Homo sapiens MINK1 – Misshapen-like kinase 1 (entries 1 to 242 of 484)

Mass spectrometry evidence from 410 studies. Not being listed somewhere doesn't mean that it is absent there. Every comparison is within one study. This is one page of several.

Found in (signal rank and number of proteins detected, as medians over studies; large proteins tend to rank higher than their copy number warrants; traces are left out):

middle temporal gyrus — rank 330 of 3200 (1 study)
Mast97 cells — rank 660 of 8700 (1 study)
prefrontal cortex — rank 680 of 8500 (1 study)
sensorimotor cortex — rank 420 of 3200 (1 study)
MAST109 cells — rank 790 of 8700 (1 study)
CA1 region of hippocampus — rank 650 of 5300 (1 study)
MDA-MB-415 cells — rank 580 of 4000 (1 study)
perirhinal cortex — rank 640 of 4900 (1 study)
hippocampus — rank 660 of 4200 (3 studies, 490 to 710)
KCNR cells — rank 980 of 8700 (1 study)
entorhinal cortex — rank 760 of 4800 (1 study)
substantia nigra — rank 930 of 5000 (2 studies, 760 to 1100)
glioblastoma tumor — rank 800 of 3100 (1 study)
placenta barrier model — rank 1200 of 7000 (1 study)
white matter — rank 1100 of 5200 (2 studies, 900 to 1200)
monocyte-derived mature dendritic cells (Homo sapiens with Human alphaherpesvirus 2) — rank 930 of 3900 (1 study)
MRC-5 cells — rank 1200 of 5900 (1 study)
premotor cortex — rank 1100 of 3700 (1 study)
mature monocyte-derived dendritic cells (Homo sapiens with human herpesvirus 2) — rank 1100 of 3800 (1 study)
N/TERT-1 keratinocytes — rank 1500 of 6900 (1 study)
MRC-5 cells (Homo sapiens with Simian adenovirus Y25 with Severe acute respiratory syndrome coronavirus 2) — rank 1400 of 5900 (1 study)
colorectal tumor — rank 1700 of 8000 (2 studies, 1000 to 2300)
temporal cortex — rank 1400 of 4800 (2 studies, 1100 to 1600)
colon goblet cells — rank 1600 of 6800 (1 study)
LGG275 astrocytoma cells — rank 1500 of 5300 (1 study)
tumor interstitial fluid — rank 960 of 2200 (1 study)
skeletal muscle — rank 1300 of 4000 (2 studies, 980 to 1600)
mature monocyte-derived dendritic cells (Homo sapiens with human herpesvirus 1) — rank 1300 of 3800 (1 study)
blood platelets — rank 1300 of 3700 (2 studies)
monocyte-derived mature dendritic cells (Homo sapiens with Human alphaherpesvirus 1) — rank 1300 of 3900 (1 study)
head and neck squamous cell carcinoma tumor — rank 2000 of 9200 (1 study)
cerebral cortex — rank 1600 of 5500 (4 studies, 880 to 3100)
mature monocyte-derived dendritic cells — rank 1400 of 3800 (1 study)
NCI-H1568 cells — rank 1900 of 7200 (1 study)
monocyte-derived mature dendritic cells — rank 1400 of 3900 (1 study)
dentate gyrus — rank 1600 of 4900 (1 study)
fibroblasts (Homo sapiens with Murine respirovirus) — rank 2000 of 7300 (1 study)
kidney tubular epithelial cells — rank 2200 of 9200 (1 study)
Purkinje cells — rank 1400 of 3400 (1 study)
MO3.13 cells — rank 970 of 1700 (1 study)
mesangial cells — rank 2000 of 6800 (1 study)
bone marrow stromal stem cells — rank 1500 of 3700 (1 study)
JJN-3 cells — rank 2200 of 8400 (1 study)
colon organoids — rank 1800 of 5400 (2 studies, 1500 to 2100)
pancreas — rank 1900 of 6200 (1 study)
NCI-H929 cells — rank 2300 of 8500 (1 study)
kidney tubules — rank 1700 of 5000 (1 study)
HFFF-TERT fibroblasts (Homo sapiens with Human betaherpesvirus 5) — rank 2100 of 7000 (2 studies, 1200 to 3000)
LS180 cells — rank 2600 of 11000 (1 study)
A-498 cells — rank 2200 of 7400 (1 study)
colorectal adenoma — rank 2000 of 6300 (2 studies, 1200 to 2700)
oral squamous cell carcinoma — rank 1700 of 4600 (1 study)
brain — rank 1700 of 4500 (4 studies, 780 to 1800)
esophagus — rank 1500 of 3400 (3 studies, 1500 to 2100)
HSC-6 cells — rank 1500 of 3200 (1 study)
induced neurons — rank 2200 of 7600 (3 studies, 980 to 3800)
craniopharyngioma — rank 1900 of 5300 (1 study)
parietal cortex — rank 1600 of 3700 (1 study)
soleus muscle — rank 2000 of 5800 (1 study)
temporal lobe — rank 1600 of 3800 (1 study)
KM12L4a cells — rank 2000 of 5600 (1 study)
transplanted colon organoids — rank 1800 of 4700 (1 study)
KM12 cells — rank 2000 of 5500 (2 studies, 1600 to 2400)
anterior lens capsule — rank 2000 of 5500 (1 study)
dorsolateral prefrontal cortex — rank 1500 of 2800 (1 study)
SCC-25 cells — rank 1600 of 3300 (1 study)
exocrine pancreas — rank 2300 of 6700 (1 study)
keratinocytes — rank 1800 of 4200 (3 studies, 750 to 2700)
bronchial epithelial cells — rank 2100 of 5500 (1 study)
SK-MEL-28 cells — rank 3000 of 11000 (1 study)
motor cortex — rank 1600 of 3000 (1 study)
RPE1 cells — rank 1900 of 4200 (2 studies, 1600 to 2100)
bronchial epithelial cells (Homo sapiens with Severe acute respiratory syndrome-related coronavirus) — rank 2200 of 5400 (1 study)
WI-38 cells — rank 1500 of 2500 (1 study)
colon mucosa — rank 1900 of 4200 (1 study)
valve interstitial cells — rank 2600 of 7600 (1 study)
bronchial epithelial cells (Homo sapiens with Severe acute respiratory syndrome coronavirus 2) — rank 2200 of 5400 (1 study)
BT-20 cells — rank 2400 of 6000 (2 studies, 2200 to 2500)
HFFF2 cells — rank 2500 of 6700 (1 study)
imBMEP-A cells — rank 1800 of 3500 (1 study)
urothelial cells — rank 2700 of 7500 (1 study)
HFFF-TERT fibroblasts (Homo sapiens with human cytomegalovirus) — rank 2600 of 7300 (1 study)
urothelial cells (Homo sapiens with BK polyomavirus) — rank 2700 of 7500 (1 study)
HEK293 cells — rank 2600 of 7000 (9 studies, middle half 2300 to 4800)
pancreatic islets — rank 2300 of 5200 (2 studies, 2100 to 2500)
pancreatic stroma — rank 2300 of 5300 (1 study)
BT-549 cells — rank 2600 of 7000 (3 studies, 2200 to 2900)
skin organoid epidermis — rank 2700 of 7100 (1 study)
BeWo b30 cells — rank 2000 of 4000 (1 study)
enteroids — rank 2600 of 6300 (1 study)
1BR3-hTERT cells — rank 2800 of 7400 (1 study)
colorectal cancer organoid cells — rank 2200 of 4700 (2 studies, 1300 to 3200)
ARPE-19 cells — rank 3000 of 8300 (1 study)
iPSC-derived macrophages — rank 1800 of 3000 (1 study)
HaCaT cells (Homo sapiens with Human alphaherpesvirus 1) — rank 2500 of 5800 (1 study)
frontal cortex — rank 2000 of 3700 (5 studies, 800 to 2300)
GP2d cells — rank 2600 of 6200 (1 study)
platelets — rank 2000 of 3500 (3 studies, 1300 to 2200)
medulla oblongata — rank 1800 of 2900 (1 study)
HaCaT cells — rank 2900 of 7100 (4 studies, 1100 to 3700)
stratum corneum — rank 2100 of 3500 (1 study)
SH-SY5Y cells — rank 3300 of 8600 (4 studies, 1100 to 5800)
lung — rank 3500 of 9800 (2 studies, 2600 to 4300)
MDA-MB-468 cells — rank 3300 of 8800 (2 studies, 3000 to 3600)
carotid atherosclerotic plaque — rank 2300 of 4400 (1 study)
cortical organoids — rank 2800 of 6100 (1 study)
epidermis — rank 1800 of 2600 (1 study)
osteoblasts — rank 3000 of 7100 (1 study)
SCC13 cells — rank 2400 of 4400 (1 study)
cervical squamous cell carcinoma cells — rank 2900 of 6300 (1 study)
renal proximal tubular epithelial cells — rank 3100 of 7500 (1 study)
1321N1 cells — rank 3800 of 11000 (1 study)
HEK293T cells — rank 3200 of 7600 (9 studies, middle half 3100 to 5200)
Hs 578T cells — rank 2700 of 5500 (1 study)
articular chondrocytes — rank 3100 of 7200 (1 study)
LNCaP cells — rank 2700 of 5300 (4 studies, 1600 to 5800)
renal proximal tubular epithelial cells (Homo sapiens with BK polyomavirus) — rank 3200 of 7500 (1 study)
LM2 cells — rank 3200 of 7400 (1 study)
exocrine pancreas parenchyma — rank 2900 of 5900 (1 study)
RKO cells — rank 3200 of 7100 (4 studies, 2600 to 4600)
cardiac endothelial cells — rank 3400 of 8400 (1 study)
skin — rank 2500 of 4300 (2 studies, 2200 to 2800)
organotypic epidermis — rank 3100 of 6700 (1 study)
breast tumor — rank 2600 of 4900 (1 study)
pancreatic neuroendocrine neoplasm — rank 3200 of 7000 (1 study)
monocyte-derived macrophages — rank 2900 of 5800 (4 studies, 2000 to 3700)
cerebellum — rank 2300 of 3700 (4 studies, 1800 to 2500)
embryonic stem cells — rank 3700 of 9200 (2 studies, 1800 to 5700)
A375 cells — rank 3500 of 8000 (3 studies, 3100 to 4900)
intestinal organoid monolayers (Homo sapiens with microbial community) — rank 3100 of 6300 (1 study)
MIA PaCa-2 cells — rank 3300 of 7000 (3 studies, 2700 to 5200)
patient-derived tumoroids — rank 3200 of 6600 (1 study)
kidney endothelial cells — rank 3600 of 8500 (1 study)
mesenchymal stem cells — rank 3300 of 6900 (2 studies, 2700 to 3900)
gingival fibroblasts (Homo sapiens with Human alphaherpesvirus 1) — rank 2900 of 5200 (1 study)
SNU-423 cells — rank 3200 of 6600 (1 study)
MCF10A cells — rank 3400 of 7400 (3 studies, 3000 to 3500)
HMC3 cells — rank 3600 of 8200 (1 study)
NCI-H292 cells — rank 3100 of 6000 (1 study)
EBC-1 cells — rank 3400 of 7100 (1 study)
memory T cells — rank 3000 of 5500 (1 study)
OVCAR-8 cells — rank 3300 of 6600 (1 study)
bone marrow mesenchymal stromal cells — rank 3100 of 5800 (1 study)
PANC-1 cells — rank 3800 of 8600 (1 study)
lung endothelial cells — rank 3800 of 8500 (1 study)
synovial fibroblasts — rank 3200 of 6000 (1 study)
LNCaP AI cells — rank 3400 of 6700 (1 study)
fibroblasts — rank 3500 of 7500 (2 studies, 2000 to 5100)
ovarian clear cell carcinoma cells — rank 3200 of 6100 (1 study)
occipital cortex — rank 2500 of 3800 (1 study)
MCF7 cells — rank 3700 of 7900 (6 studies, 2200 to 5800)
luminal progenitor cells — rank 3200 of 5800 (1 study)
colon — rank 2800 of 4600 (4 studies, 1800 to 3500)
K029A cells — rank 3300 of 6300 (1 study)
dermal fibroblasts — rank 3200 of 5900 (5 studies, 1500 to 3600)
pancreatic tumor — rank 3800 of 8200 (2 studies, 3800 to 3900)
aortic smooth muscle cells — rank 3100 of 5300 (1 study)
MDA-MB-231 cells — rank 3500 of 6600 (11 studies, middle half 2900 to 4100)
lymphoma cell lines — rank 4100 of 9100 (1 study)
microglia — rank 3700 of 7200 (1 study)
iPSC-derived microglia — rank 3000 of 4800 (2 studies, 1900 to 4100)
KM12C cells — rank 3600 of 6800 (1 study)
cultured breast cell line — rank 3600 of 6900 (1 study)
KM12SM cells — rank 3600 of 6700 (1 study)
skin fibroblasts — rank 3600 of 6500 (2 studies, 1300 to 5800)
skin tumor — rank 3600 of 6500 (1 study)
liver endothelial cells — rank 4100 of 8400 (1 study)
LP-1 cells — rank 4000 of 8100 (1 study)
hepatic stellate cells — rank 3600 of 6400 (1 study)
A549 cells (Homo sapiens with Influenza A virus) — rank 4200 of 8800 (2 studies, 3200 to 5200)
HCC1937 cells — rank 2800 of 4100 (1 study)
umbilical vein endothelial cells — rank 3500 of 6200 (2 studies)
HCT116 cells — rank 3900 of 7600 (10 studies, middle half 3600 to 4400)
blood outgrowth endothelial cells — rank 4100 of 8300 (1 study)
iPSC-derived astrocytes — rank 3800 of 6900 (3 studies, 2000 to 3900)
MCF7 and T47D cells — rank 3900 of 7400 (1 study)
peripheral blood mononuclear cells — rank 3700 of 6500 (2 studies, 3000 to 4400)
Hep3B2.1-7 cells — rank 3700 of 6600 (1 study)
iPSC-derived neural cells — rank 4200 of 8300 (1 study)
ovarian tumor — rank 4200 of 8100 (2 studies, 3300 to 5100)
foreskin fibroblasts — rank 3900 of 7200 (1 study)
glioblastoma cells — rank 3800 of 6800 (4 studies, 1300 to 4300)
brain endothelial cells — rank 4300 of 8500 (1 study)
MD55A3 cells — rank 4100 of 7700 (1 study)
TIG-3 cells — rank 3800 of 6700 (1 study)
endothelial colony forming cells — rank 4200 of 8300 (1 study)
intestinal epithelial cell monolayers — rank 3400 of 5500 (1 study)
HUVEC — rank 4100 of 7500 (4 studies, 3300 to 4400)
BT-474 cells — rank 4000 of 7300 (2 studies, 2700 to 5300)
cerebral organoids — rank 3900 of 6900 (2 studies, 2500 to 5300)
tumor — rank 3700 of 6200 (1 study)
aortic endothelial cells — rank 4400 of 8600 (1 study)
SNU-C5 cells (Homo sapiens with Escherichia coli) — rank 4500 of 9100 (1 study)
liver sinusoidal endothelial cells — rank 3900 of 6800 (1 study)
Caco-2 cells — rank 3500 of 5200 (1 study)
LX-2 cells — rank 4100 of 7300 (2 studies, 3600 to 4600)
SNU-C5 cells — rank 4300 of 8000 (1 study)
KURAMOCHI cells — rank 3500 of 5100 (1 study)
midbrain organoids — rank 3800 of 6300 (1 study)
dermal microvascular endothelial cells — rank 4000 of 6700 (2 studies, 3600 to 4400)
U251 cells — rank 3600 of 5400 (1 study)
NALM-6 cells — rank 4400 of 8100 (1 study)
RC-K8 cells — rank 4300 of 7800 (1 study)
T47D cells — rank 3800 of 5800 (2 studies, 3100 to 4400)
A549 cells — rank 4200 of 7400 (8 studies, middle half 3300 to 5500)
hTERT RPE-1 cells — rank 4400 of 7800 (2 studies, 3300 to 5400)
THP-1 cells — rank 4200 of 7100 (1 study)
thoracic aorta — rank 4100 of 6800 (1 study)
U937 cells — rank 4300 of 7300 (1 study)
LPS141 cells — rank 4100 of 6600 (1 study)
Ishikawa cells — rank 4200 of 6800 (1 study)
KYSE-270 cells — rank 4600 of 8300 (1 study)
bone marrow mesenchymal stem cells — rank 4300 of 7100 (1 study)
NCI-H2030 cells — rank 4100 of 6200 (1 study)
synovial membrane — rank 4300 of 7000 (1 study)
HUVEC-CS cells — rank 4000 of 5900 (1 study)
MM.1S cells — rank 4300 of 6900 (2 studies, 3700 to 4900)
HepG2 cells — rank 4500 of 7500 (6 studies, 1100 to 6500)
HFFF2 cells (Homo sapiens with Human betaherpesvirus 5) — rank 4300 of 6800 (1 study)
GSC456 glioblastoma stem cells — rank 4400 of 7000 (1 study)
metastatic pancreatic ductal adenocarcinoma tumor — rank 4400 of 7000 (1 study)
induced pluripotent stem cells — rank 4700 of 7900 (8 studies, middle half 2900 to 4900)
Calu-3 cells (Homo sapiens with Severe acute respiratory syndrome coronavirus 2) — rank 4600 of 7400 (1 study)
OCI-Ly1 cells — rank 4800 of 7900 (1 study)
SW480 cells — rank 4500 of 7200 (2 studies, 3100 to 6000)
jejunal enteroids — rank 4400 of 6700 (1 study)
iPSC-derived endothelial cells — rank 4400 of 6700 (1 study)
THP-1 macrophages (Homo sapiens with Vaccinia virus) — rank 4600 of 7200 (1 study)
K562 cells — rank 4900 of 8200 (4 studies, 4100 to 5700)
MFM223 and MDA-MB-231 cells — rank 4500 of 6900 (1 study)
HT-29 cells — rank 5000 of 8300 (4 studies, 2900 to 5700)
hESC-derived organoids — rank 4600 of 7200 (1 study)
THP-1 macrophages — rank 4600 of 7100 (1 study)
SEM cells — rank 4900 of 8100 (1 study)
iPSC-derived neuronal cells — rank 4800 of 7600 (1 study)
AML cells — rank 4500 of 6600 (1 study)
Huh7 cells — rank 4800 of 7600 (5 studies, 1300 to 6200)
iPSC-derived dopaminergic neurons — rank 5200 of 8800 (1 study)
AsPC-1 cells — rank 4600 of 6700 (1 study)
iPSC-derived astrocytes (Homo sapiens with JC polyomavirus) — rank 4900 of 7600 (1 study)
BE(2)-C cells — rank 4900 of 7400 (1 study)
liver — rank 4800 of 7000 (3 studies, 3100 to 4800)